## Slit3, Slit homolog 3 protein, Mus musculus

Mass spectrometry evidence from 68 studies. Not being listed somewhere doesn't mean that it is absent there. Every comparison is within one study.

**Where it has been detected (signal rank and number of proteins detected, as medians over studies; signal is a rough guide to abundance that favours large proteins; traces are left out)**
- pulmonary artery smooth muscle cells: no. 280 of 2200 (1 study)
- lung fibroblasts: no. 640 of 7100 (1 study)
- skin fibroblasts: no. 620 of 5400 (1 study)
- cortex: no. 1100 of 4200 (1 study)
- aortic root: no. 900 of 2400 (1 study)
- cortical neurons: no. 1400 of 4700 (3 studies, 1100 to 2300)
- cortical GFP-negative cells: no. 1400 of 4700 (1 study)
- thoracic aorta: no. 2100 of 7900 (1 study)
- lymph node fibroblastic reticular cells: no. 1300 of 2800 (1 study)
- fibroblasts: no. 2200 of 7900 (1 study)
- pericytes: no. 1800 of 5000 (1 study)
- nucleus pulposus: no. 1900 of 4300 (1 study)
- aorta: no. 2000 of 4600 (2 studies, 1500 to 2600)
- tenocytes: no. 2700 of 6200 (1 study)
- ovary: no. 3100 of 7900 (1 study)
- subcutaneous white adipose tissue: no. 3100 of 7100 (2 studies, 2200 to 3900)
- MEF cells: no. 2600 of 5100 (1 study)
- posterior presomitic mesoderm: no. 3300 of 7800 (1 study)
- small intestine: no. 3200 of 6900 (1 study)
- right atrium: no. 2900 of 5500 (1 study)
- embryonic fibroblasts: no. 3200 of 6400 (7 studies, 1200 to 6000)
- left atrium: no. 3000 of 5500 (1 study)
- epididymal white adipose tissue: no. 3100 of 5500 (4 studies, 2000 to 3900)
- hippocampal neurons: no. 3700 of 7300 (2 studies, 2900 to 4500)
- lung: no. 4100 of 7900 (7 studies, 2700 to 5800)
- right ventricle: no. 3300 of 5100 (1 study)
- NIH-3T3 cells: no. 3800 of 6200 (2 studies)
- striatum: no. 4600 of 8800 (1 study)
- brown adipose tissue: no. 4000 of 6600 (2 studies, 2800 to 5300)
- somites: no. 4600 of 7800 (1 study)
- embryo head: no. 4500 of 7400 (1 study)
- cerebral cortex: no. 4800 of 8600 (1 study)
- hippocampus: no. 4700 of 7700 (3 studies, 3900 to 5000)
- adipose tissue: no. 4300 of 6500 (1 study)
- visceral adipose tissue: no. 5200 of 8700 (1 study)
- subcutaneous adipose tissue: no. 5300 of 8700 (1 study)
- gonadal white adipocytes: no. 5000 of 7600 (1 study)
- testis: no. 5500 of 8600 (3 studies, 4000 to 7100)
- anterior presomitic mesoderm: no. 5300 of 7500 (1 study)
- primary neurons: no. 6400 of 9200 (1 study)

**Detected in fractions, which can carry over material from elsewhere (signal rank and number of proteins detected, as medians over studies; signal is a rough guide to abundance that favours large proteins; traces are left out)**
- dermal fibroblasts, extracellular matrix: no. 21 of 250 (1 study)
- mouse embryonic fibroblasts, extracellular vesicles: no. 41 of 380 (1 study)
- dermal fibroblasts, culture medium: no. 84 of 1100 (2 studies, 55 to 110)
- placenta, extracellular vesicles: no. 270 of 1200 (1 study)
- brain, extracellular vesicles: no. 720 of 3700 (1 study)
- dermal microvascular endothelial cells, extracellular vesicles: no. 900 of 3300 (1 study)

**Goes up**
- low-quality vs standard-quality feeder layer, medium at 6 h [conditioned medium of lethally irradiated mouse 3T3-J2 fibroblast feeder cells]: 1.7x (n=3)
- low-quality vs standard-quality feeder layer, medium at 16 h [conditioned medium of lethally irradiated mouse 3T3-J2 fibroblast feeder cells]: 2.6x (n=3)
- angiotensin II infusion vs no angiotensin II, in control mice [whole aorta of Srf-floxed mice treated with tamoxifen]: 1.6x (n=6)
- CYLD-deficient vs wild-type, day 3 of reprogramming [mouse embryonic fibroblasts and early iPSC colonies during reprogramming with Yamanaka factors]: 3x (n=3)
- 4 weeks vs 1 week of age [kidney of C57BL/6J mice]: 2.7x (n=10)
- smooth muscle-specific LRP1 knockout vs wild type [superior mesenteric artery of 14-week-old mice]: 9x (n=4)

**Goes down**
- 200 nM halofuginone (5 h) vs untreated, in eIF2α S/S cells [mouse embryonic fibroblasts with wild-type eIF2α (S/S)]: 1.7x (n=2)
- 32 °C vs 37 °C, both in 350 mOsm/l medium [quiescent primary lung fibroblasts from mice, grown to confluence in culture]: 1.8x (n=2)
- siRNA knockdown vs negative control siRNA [cultured NG2-positive pericytes from mouse skin]: 1.7x (n=3)

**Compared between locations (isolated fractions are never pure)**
- left atrium vs left ventricle [heart tissue of mice]: quantified only in left atrium (n=3)
- somites vs anterior PSM at timepoint 1 [Mus musculus]: 2.2x lower (n=4)